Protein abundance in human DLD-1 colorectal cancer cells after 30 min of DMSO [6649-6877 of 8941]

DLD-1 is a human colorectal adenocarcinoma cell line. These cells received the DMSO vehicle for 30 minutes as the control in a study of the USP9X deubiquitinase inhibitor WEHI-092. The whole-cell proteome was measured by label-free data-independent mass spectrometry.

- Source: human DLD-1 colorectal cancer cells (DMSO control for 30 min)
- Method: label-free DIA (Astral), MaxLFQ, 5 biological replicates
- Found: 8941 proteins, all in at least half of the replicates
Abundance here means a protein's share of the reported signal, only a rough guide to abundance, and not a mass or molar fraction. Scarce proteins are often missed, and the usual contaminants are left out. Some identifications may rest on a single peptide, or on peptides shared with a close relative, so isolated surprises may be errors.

MX1 (Interferon-induced GTP-binding protein Mx1): 3.8 ppm; RALGPS2 (Ras-specific guanine nucleotide-releasing factor RalGPS2): 3.8 ppm; RLF (Zinc finger protein Rlf): 3.8 ppm; B3GALNT1 (UDP-GalNAc:beta-1,3-N-acetylgalactosaminyltransferase 1): 3.8 ppm; C1orf52 (UPF0690 protein C1orf52): 3.8 ppm; TUBA1A (Tubulin alpha-1A chain): 3.8 ppm; MRI1 (Methylthioribose-1-phosphate isomerase): 3.8 ppm, seen in 3 of 5; PAN3 (PAN2-PAN3 deadenylation complex subunit PAN3): 3.8 ppm; SH3BP5 (SH3 domain-binding protein 5): 3.8 ppm; B4GALT3 (Beta-1,4-galactosyltransferase 3): 3.8 ppm; INSIG1 (Insulin-induced gene 1 protein): 3.8 ppm; TOR3A (Torsin-3A): 3.8 ppm; SCNM1 (Sodium channel modifier 1): 3.8 ppm; FAM174A (Membrane protein FAM174A): 3.8 ppm; SLC39A3 (Zinc transporter ZIP3): 3.8 ppm; ZBED5 (Zinc finger BED domain-containing protein 5): 3.8 ppm; DAZAP2 (DAZ-associated protein 2): 3.8 ppm, seen in 4 of 5; MAP2K7 (Dual specificity mitogen-activated protein kinase kinase 7): 3.8 ppm; PNPLA8 (Calcium-independent phospholipase A2-gamma): 3.8 ppm; NCOA2 (Nuclear receptor coactivator 2): 3.8 ppm; TRAPPC2/TRAPPC2B (Trafficking protein particle complex subunit 2): 3.8 ppm; SGO1 (Shugoshin 1): 3.8 ppm; NUDT6 (Nucleoside diphosphate-linked moiety X motif 6): 3.7 ppm; RNF34 (E3 ubiquitin-protein ligase RNF34): 3.7 ppm; MARVELD1 (MARVEL domain-containing protein 1): 3.7 ppm; PRR14L (Protein PRR14L): 3.7 ppm; MPZL2 (Myelin protein zero-like protein 2): 3.7 ppm; RECQL5 (ATP-dependent DNA helicase Q5): 3.7 ppm; EPHX2 (Bifunctional epoxide hydrolase 2): 3.7 ppm.
NUDT22 (Uridine diphosphate glucose pyrophosphatase NUDT22): 3.7 ppm; EDEM1 (ER degradation-enhancing alpha-mannosidase-like protein 1): 3.7 ppm; WDR37 (WD repeat-containing protein 37): 3.7 ppm; KLF16 (Krueppel-like factor 16): 3.7 ppm; TBC1D1 (TBC1 domain family member 1): 3.7 ppm; PPP1R13B (Apoptosis-stimulating of p53 protein 1): 3.7 ppm; GGT6 (Glutathione hydrolase 6): 3.7 ppm; IRS1 (Insulin receptor substrate 1): 3.7 ppm; RGL2 (Ral guanine nucleotide dissociation stimulator-like 2): 3.7 ppm; CBLB (E3 ubiquitin-protein ligase CBL-B): 3.7 ppm; EFNB1 (Ephrin-B1): 3.7 ppm; TIMM22 (Mitochondrial import inner membrane translocase subunit Tim22): 3.7 ppm; DGLUCY (D-glutamate cyclase, mitochondrial): 3.7 ppm; ELK1 (ETS domain-containing protein Elk-1): 3.7 ppm; CTBS (Di-N-acetylchitobiase): 3.7 ppm; ZNF618 (Zinc finger protein 618): 3.7 ppm; MTURN (Maturin): 3.7 ppm; LIN54 (Protein lin-54 homolog): 3.7 ppm; RNFT1 (E3 ubiquitin-protein ligase RNFT1): 3.7 ppm; SUFU (Suppressor of fused homolog): 3.7 ppm; RBIS (Ribosomal biogenesis factor): 3.7 ppm; SYT7 (Synaptotagmin-7): 3.7 ppm; GTF3A (Transcription factor IIIA): 3.7 ppm; ALS2 (Alsin): 3.7 ppm; SAPCD2 (Suppressor APC domain-containing protein 2): 3.7 ppm; REV3L (DNA polymerase zeta catalytic subunit): 3.7 ppm, seen in 3 of 5; CLUAP1 (Clusterin-associated protein 1): 3.7 ppm; OGFOD2 (2-oxoglutarate and iron-dependent oxygenase domain-containing protein 2): 3.7 ppm; C4BPB (C4b-binding protein beta chain): 3.7 ppm.
NME6 (Nucleoside diphosphate kinase 6): 3.7 ppm; CDC42EP5 (Cdc42 effector protein 5): 3.7 ppm; CGREF1 (Cell growth regulator with EF hand domain protein 1): 3.6 ppm; GAS6 (Growth arrest-specific protein 6): 3.6 ppm; EAF1 (ELL-associated factor 1): 3.6 ppm; NADK (NAD kinase): 3.6 ppm; DMXL2 (DmX-like protein 2): 3.6 ppm; SH3BP2 (SH3 domain-binding protein 2): 3.6 ppm; UPRT (Uracil phosphoribosyltransferase homolog): 3.6 ppm; MZT2A (Mitotic-spindle organizing protein 2A): 3.6 ppm; MAP4K2 (Mitogen-activated protein kinase kinase kinase kinase 2): 3.6 ppm; METAP1D (Methionine aminopeptidase 1D, mitochondrial): 3.6 ppm; USP34 (Ubiquitin carboxyl-terminal hydrolase 34): 3.6 ppm; DHDDS (Dehydrodolichyl diphosphate synthase complex subunit DHDDS): 3.6 ppm; DPAGT1 (UDP-N-acetylglucosamine--dolichyl-phosphate N-acetylglucosaminephosphotransferase): 3.6 ppm; FHIP1A (FHF complex subunit HOOK-interacting protein 1A): 3.6 ppm; ZNHIT1 (Zinc finger HIT domain-containing protein 1): 3.6 ppm; PEX16 (Peroxisomal membrane protein PEX16): 3.6 ppm; MBD4 (Methyl-CpG-binding domain protein 4): 3.6 ppm; RAB34 (Ras-related protein Rab-34): 3.6 ppm, seen in 3 of 5; ETV6 (Transcription factor ETV6): 3.6 ppm; TXNDC11 (Thioredoxin domain-containing protein 11): 3.6 ppm; CABIN1 (Calcineurin-binding protein cabin-1): 3.6 ppm; CENPS (Centromere protein S): 3.6 ppm; TAF1A (TATA box-binding protein-associated factor RNA polymerase I subunit A): 3.6 ppm; TBX3 (T-box transcription factor TBX3): 3.6 ppm; GPSM1 (G-protein-signaling modulator 1): 3.6 ppm; TSR3 (18S rRNA aminocarboxypropyltransferase): 3.6 ppm; PTP4A1 (Protein tyrosine phosphatase type IVA 1): 3.6 ppm.
ZNF280D (Zinc finger protein 280D): 3.6 ppm; UGCG (Ceramide glucosyltransferase): 3.6 ppm; NCBP2AS2 (Protein NCBP2AS2): 3.6 ppm; AHCYL2 (Adenosylhomocysteinase 3): 3.6 ppm; EMP3 (Epithelial membrane protein 3): 3.6 ppm; POLR3G (DNA-directed RNA polymerase III subunit RPC7): 3.6 ppm; ZNF580 (Zinc finger protein 580): 3.6 ppm; TRIM2 (Tripartite motif-containing protein 2): 3.6 ppm; COL1A2 (Collagen alpha-2(I) chain): 3.6 ppm; RHBDF2 (Inactive rhomboid protein 2): 3.6 ppm; TSC22D2 (TSC22 domain family protein 2): 3.6 ppm; RNF141 (RING finger protein 141): 3.6 ppm; JUNB (Transcription factor JunB): 3.6 ppm; SLC35A2 (UDP-galactose translocator): 3.6 ppm; RASA3 (Ras GTPase-activating protein 3): 3.6 ppm; SERPINB5 (Serpin B5): 3.5 ppm; TMEM237 (Transmembrane protein 237): 3.5 ppm; CERS5 (Ceramide synthase 5): 3.5 ppm; SEMA4C (Semaphorin-4C): 3.5 ppm; RCN3 (Reticulocalbin-3): 3.5 ppm; WEE1 (Wee1-like protein kinase): 3.5 ppm; MAOA (Amine oxidase [flavin-containing] A): 3.5 ppm, seen in 4 of 5; C2orf76 (UPF0538 protein C2orf76): 3.5 ppm; TNNT2 (Troponin T, cardiac muscle): 3.5 ppm; MTRR (Methionine synthase reductase): 3.5 ppm; HECTD4 (Probable E3 ubiquitin-protein ligase HECTD4): 3.5 ppm; ENTR1 (Endosome-associated-trafficking regulator 1): 3.5 ppm; CEP20 (Centrosomal protein 20): 3.5 ppm; SKI (Ski oncogene): 3.5 ppm.
DOLPP1 (Dolichyldiphosphatase 1): 3.5 ppm; PLPP6 (Polyisoprenoid diphosphate/phosphate phosphohydrolase PLPP6): 3.5 ppm; RHOD (Rho-related GTP-binding protein RhoD): 3.5 ppm; TMEM260 (Protein O-mannosyl-transferase TMEM260): 3.5 ppm; ABCB8 (Mitochondrial potassium channel ATP-binding subunit): 3.5 ppm; STRADA (STE20-related kinase adapter protein alpha): 3.5 ppm; RAD51 (DNA repair protein RAD51 homolog 1): 3.5 ppm; MAST2 (Microtubule-associated serine/threonine-protein kinase 2): 3.5 ppm; MIS18BP1 (Mis18-binding protein 1): 3.5 ppm; PKNOX1 (Homeobox protein PKNOX1): 3.5 ppm; FGFR1OP2 (FGFR1 oncogene partner 2): 3.5 ppm; DCUN1D4 (DCN1-like protein 4): 3.5 ppm; CYTH3 (Cytohesin-3): 3.5 ppm; SGMS2 (Phosphatidylcholine:ceramide cholinephosphotransferase 2): 3.5 ppm; DGCR2 (Integral membrane protein DGCR2/IDD): 3.5 ppm; SCAI (Protein SCAI): 3.5 ppm; PLAU (Urokinase-type plasminogen activator): 3.5 ppm; SMG7 (Nonsense-mediated mRNA decay factor SMG7): 3.5 ppm; PHF20 (PHD finger protein 20): 3.5 ppm; IFT140 (Intraflagellar transport protein 140 homolog): 3.5 ppm; TK2 (Thymidine kinase 2, mitochondrial): 3.5 ppm; SLC30A6 (Zinc transporter 6): 3.5 ppm; CASP10 (Caspase-10): 3.5 ppm; METTL9 (Protein-L-histidine N-pros-methyltransferase): 3.5 ppm; PIAS3 (E3 SUMO-protein ligase PIAS3): 3.5 ppm; KANSL2 (KAT8 regulatory NSL complex subunit 2): 3.5 ppm; MCRIP2 (MAPK regulated corepressor interacting protein 2): 3.5 ppm; RNF41 (E3 ubiquitin-protein ligase NRDP1): 3.5 ppm; LPIN3 (Phosphatidate phosphatase LPIN3): 3.5 ppm.
ENTPD5 (Nucleoside diphosphate phosphatase ENTPD5): 3.5 ppm; MTRFR (Mitochondrial translation release factor in rescue): 3.4 ppm; SWSAP1 (ATPase SWSAP1): 3.4 ppm; RNPC3 (RNA-binding region-containing protein 3): 3.4 ppm; RNF5 (E3 ubiquitin-protein ligase RNF5): 3.4 ppm, seen in 4 of 5; FURIN (Furin): 3.4 ppm; CNOT6L (CCR4-NOT transcription complex subunit 6-like): 3.4 ppm; KIF13A (Kinesin-like protein KIF13A): 3.4 ppm; ELL (RNA polymerase II elongation factor ELL): 3.4 ppm; KRIT1 (Krev interaction trapped protein 1): 3.4 ppm; CD164 (Sialomucin core protein 24): 3.4 ppm, seen in 4 of 5; MLXIP (MLX-interacting protein): 3.4 ppm; KDM3A (Lysine-specific demethylase 3A): 3.4 ppm; WDR20 (WD repeat-containing protein 20): 3.4 ppm; MBOAT2 (Membrane-bound glycerophospholipid O-acyltransferase 2): 3.4 ppm; SYS1 (Protein SYS1 homolog): 3.4 ppm; KCTD15 (BTB/POZ domain-containing protein KCTD15): 3.4 ppm; KCTD10 (BTB/POZ domain-containing adapter for CUL3-mediated RhoA degradation protein 3): 3.4 ppm; ZNRF3 (E3 ubiquitin-protein ligase ZNRF3): 3.4 ppm; DCUN1D3 (DCN1-like protein 3): 3.4 ppm; IFT56 (Intraflagellar transport protein 56): 3.4 ppm; NUDT12 (NAD-capped RNA hydrolase NUDT12): 3.4 ppm; STK16 (Serine/threonine-protein kinase 16): 3.4 ppm; TMEM131L (Transmembrane protein 131-like): 3.4 ppm; ZMIZ2 (Zinc finger MIZ domain-containing protein 2): 3.4 ppm; ABRAXAS1 (BRCA1-A complex subunit Abraxas 1): 3.4 ppm; KBTBD2 (Kelch repeat and BTB domain-containing protein 2): 3.4 ppm; ENPP5 (Ectonucleotide pyrophosphatase/phosphodiesterase family member 5): 3.4 ppm; HENMT1 (Small RNA 2'-O-methyltransferase): 3.4 ppm.
SPRYD3 (SPRY domain-containing protein 3): 3.4 ppm; TLCD1 (TLC domain-containing protein 1): 3.4 ppm; PDK2 ([Pyruvate dehydrogenase (acetyl-transferring)] kinase isozyme 2, mitochondrial): 3.4 ppm; MANBAL (Protein MANBAL): 3.4 ppm; WDR25 (WD repeat-containing protein 25): 3.4 ppm; TDP1 (Tyrosyl-DNA phosphodiesterase 1): 3.4 ppm; YJU2B (Probable splicing factor YJU2B): 3.4 ppm; BACH1 (Transcription regulator protein BACH1): 3.4 ppm; SAMD4A (Protein Smaug homolog 1): 3.4 ppm; KLHDC3 (Kelch domain-containing protein 3): 3.4 ppm; NUAK2 (NUAK family SNF1-like kinase 2): 3.4 ppm; BRPF1 (Peregrin): 3.4 ppm; JPH1 (Junctophilin-1): 3.4 ppm; IGFL2 (Insulin growth factor-like family member 2): 3.4 ppm; NPAT (Protein NPAT): 3.4 ppm; MBTPS1 (Membrane-bound transcription factor site-1 protease): 3.4 ppm; CPNE2 (Copine-2): 3.4 ppm; GABPB1 (GA-binding protein subunit beta-1): 3.4 ppm; ING2 (Inhibitor of growth protein 2): 3.4 ppm; ZKSCAN4 (Zinc finger protein with KRAB and SCAN domains 4): 3.3 ppm; PRELID1 (PRELI domain-containing protein 1, mitochondrial): 3.3 ppm; RNF121 (E3 ubiquitin ligase RNF121): 3.3 ppm; NOL4L (Nucleolar protein 4-like): 3.3 ppm; DOLK (Dolichol kinase): 3.3 ppm; SH3YL1 (SH3 domain-containing YSC84-like protein 1): 3.3 ppm; GPBP1 (Vasculin): 3.3 ppm; CLSPN (Claspin): 3.3 ppm; DDX11L8 (Putative ATP-dependent DNA helicase DDX11-like protein 8): 3.3 ppm; EXT1 (Exostosin-1): 3.3 ppm.
MKNK1 (MAP kinase-interacting serine/threonine-protein kinase 1): 3.3 ppm; ZFYVE27 (Protrudin): 3.3 ppm; KANSL1 (KAT8 regulatory NSL complex subunit 1): 3.3 ppm; MARVELD2 (MARVEL domain-containing protein 2): 3.3 ppm; B4GALT4 (Beta-1,4-galactosyltransferase 4): 3.3 ppm; RERE (Arginine-glutamic acid dipeptide repeats protein): 3.3 ppm; PRSS23 (Serine protease 23): 3.3 ppm; TMEM69 (Transmembrane protein 69): 3.3 ppm; ZFP36L2 (mRNA decay activator protein ZFP36L2): 3.3 ppm; TAF9 (Transcription initiation factor TFIID subunit 9): 3.3 ppm; TBC1D20 (TBC1 domain family member 20): 3.3 ppm; ZKSCAN8 (Zinc finger protein with KRAB and SCAN domains 8): 3.3 ppm; TMEM63A (Mechanosensitive cation channel TMEM63A): 3.3 ppm; WDR91 (WD repeat-containing protein 91): 3.3 ppm; ARHGAP32 (Rho GTPase-activating protein 32): 3.3 ppm; SASS6 (Spindle assembly abnormal protein 6 homolog): 3.3 ppm; BRMS1 (Breast cancer metastasis-suppressor 1): 3.3 ppm; LDAF1 (Lipid droplet assembly factor 1): 3.3 ppm, seen in 4 of 5; NEK6 (Serine/threonine-protein kinase Nek6): 3.3 ppm; JOSD1 (Josephin-1): 3.3 ppm; TWNK (Twinkle mtDNA helicase): 3.3 ppm; CDC42EP2 (Cdc42 effector protein 2): 3.3 ppm; FZD6 (Frizzled-6): 3.3 ppm; MINDY2 (Ubiquitin carboxyl-terminal hydrolase MINDY-2): 3.3 ppm; TRIM41 (E3 ubiquitin-protein ligase TRIM41): 3.3 ppm; TRIM11 (E3 ubiquitin-protein ligase TRIM11): 3.3 ppm.